Burkholderia cenocepacia K56-2 whole-cell proteome: pglL-complemented strain versus pglL deletion

In this comparison, a pglL deletion strain, which cannot glycosylate proteins, is set against the same strain carrying a His-tagged pglL copy. That copy is driven by the constitutive S7 promoter and inserted into the chromosomal amrAB efflux-pump locus. Reintroducing PglL restores O-linked glycosylation, so this comparison tests which changes in the mutant depend on PglL. Both strains were grown overnight in LB.

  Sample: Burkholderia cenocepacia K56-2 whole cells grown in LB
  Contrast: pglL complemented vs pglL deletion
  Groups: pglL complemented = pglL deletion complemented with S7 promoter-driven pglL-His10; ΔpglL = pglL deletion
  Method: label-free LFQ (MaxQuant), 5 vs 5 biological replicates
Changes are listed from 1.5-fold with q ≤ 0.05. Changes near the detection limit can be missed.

Of 2558 proteins compared, 60 were higher and 9 lower in “pglL complemented” than in “ΔpglL”.

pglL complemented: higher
huvA (Heme receptor protein): 15-fold, q=0.002; adh (2,3-butanediol dehydrogenase): 8.6-fold, q=0.02; fliC (Flagellin): 7.8-fold, q=5e-06; cblA (Giant cable pilus): 6-fold, q=0.006; BCAL0762 (Methyl-accepting chemotaxis protein): 5.8-fold, q=0.0004; BCAM1804 (Methyl-accepting chemotaxis protein): 3.9-fold, q=4e-05; aidA (Nematocidal protein AidA): 2.7-fold, q=0.03; ald (Alanine dehydrogenase): 2.5-fold, q=0.03; cheA (Chemotaxis protein CheA): 2.5-fold, q=0.0009; BCAM2772 (Class II aldolase): 2.4-fold, q=0.003; BCAS0292 (Inclusion body protein): 2.4-fold, q=0.005; puuB (Gamma-glutamylputrescine oxidoreductase): 2.3-fold, q=0.0004; acoB (Acetoin:2,6-dichlorophenolindophenol oxidoreductase beta subunit): 2.3-fold, q=0.04; aer (Aerotaxis receptor): 2.3-fold, q=0.03; BCAL3473 (Outer membrane porin): 2.3-fold, q=0.01; acoC (Dihydrolipoyllysine-residue acetyltransferase component of acetoin cleaving system): 2.3-fold, q=0.03; petB (Cytochrome b): 2.2-fold, q=0.03; cheW (Chemotaxis protein CheW): 2.2-fold, q=0.008; tar (Methyl-accepting chemotaxis protein): 2.2-fold, q=0.006; BCAM0184 (Lectin): 2.2-fold, q=0.01.
BCAM0871 (Transcriptional regulator): 2.2-fold, q=0.03; BCAM1443 (Exported protein): 2.1-fold, q=0.03; BCAM2771 (Dihydrodipicolinate synthetase): 2.1-fold, q=0.0008; zmpB (Zinc metalloprotease ZmpB): 2-fold, q=0.002; cheB (Protein-glutamate methylesterase/protein-glutamine glutaminase): 2-fold, q=0.001; BCAS0259 (Sodium:dicarboxylate symporter family protein): 2-fold, q=0.006; BCAM0186 (Lectin): 2-fold, q=0.009; BCAL2615 (Exported outer membrane porin protein): 2-fold, q=0.004; BCAL2401 (Exported protein): 1.9-fold, q=0.005; BCAM0684 (Oxidoreductase): 1.9-fold, q=0.04; BCAM1500 (Universal stress protein): 1.9-fold, q=0.005; BCAM0491 (TonB-dependent receptor): 1.9-fold, q=0.0009; BCAS0662 (Knr4/Smi1-like domain-containing protein): 1.9-fold, q=0.04; fliL (Flagellar protein FliL): 1.8-fold, q=0.02; cstA (Carbon starvation protein A): 1.7-fold, q=0.004; BCAS0241 (Sodium:dicarboxylate symporter family protein): 1.7-fold, q=0.05; BCAM2167 (Major surface protein 3): 1.7-fold, q=0.01; orbA (Ornibactin receptor): 1.7-fold, q=0.002; BCAS0256 (Porin protein): 1.7-fold, q=0.008; BCAM2690 (Medium/long-chain acyl-CoA thioesterase YigI): 1.6-fold, q=0.03.
dsbD (Thiol:disulfide interchange protein DsbD): 1.6-fold, q=0.01; BCAL0151 (Extracellular ligand binding protein): 1.6-fold, q=0.02; BCAM2209 (DUF1488 domain-containing protein): 1.6-fold, q=0.02; BCAM2683 (P-type Cu(2+) transporter): 1.6-fold, q=0.01; BCAM2280 (Solute-binding component of ABC transporter): 1.6-fold, q=0.04; BCAM1737 (Exported glycoprotein): 1.6-fold, q=0.002; BCAL1664 (UPF0229 protein BCAL1664): 1.6-fold, q=0.04; BCAM1538 (Dehydrogenase, monooxygenase subunit): 1.6-fold, q=0.03; BCAL0020 (Branched-chain amino acid ABC transporter periplasmic substrate binding protein): 1.6-fold, q=0.002; BCAL2828 (Exported protein): 1.6-fold, q=0.02; BCAM2561 (4-aminobutyrate aminotransferase): 1.6-fold, q=0.01; BCAL0584 (Outer membrane porin protein): 1.5-fold, q=0.005; BCAL0599 (Aminotransferase): 1.5-fold, q=0.006; BCAM0948 (TonB-dependent receptor): 1.5-fold, q=0.01; sbp (Sulfate-binding protein): 1.5-fold, q=0.01; cyoA (Ubiquinol oxidase subunit 2): 1.5-fold, q=0.01; BCAM1495 (Universal stress protein): 1.5-fold, q=0.03; speF (ornithine decarboxylase): 1.5-fold, q=0.02; BCAL0676 (Short chain dehydrogenase): 1.5-fold, q=0.01.

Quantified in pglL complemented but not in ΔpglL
flgL (Flagellar hook-associated protein 3 (HAP3)): 4/5 replicates.

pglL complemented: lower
BCAM0508 (Periplasmic binding protein): 2.8-fold, q=0.006; hisJ (Periplasmic histidine-binding protein): 2.7-fold, q=0.03; mutL (DNA mismatch repair protein MutL): 2.1-fold, q=0.002; BCAL1676 (Multidrug efflux system outer membrane protein): 2-fold, q=4e-05; BCAL0403 (peptidoglycan lytic exotransglycosylase): 2-fold, q=0.006; thiC (Phosphomethylpyrimidine synthase): 1.8-fold, q=0.01; BCAL1796 (Saccharopine dehydrogenase): 1.7-fold, q=0.04; BCAL2464 (Short chain dehydrogenase): 1.6-fold, q=0.002; BCAL1636 (phospholipase D): 1.5-fold, q=0.04.

Many proteins reduced in the deletion return in the complemented strain, including flagellin, CheA, CheW, chemotaxis receptors, AidA and HuvA. The modest fall in the efflux outer membrane protein BCAL1676 may relate to the construct's insertion into the amrAB locus.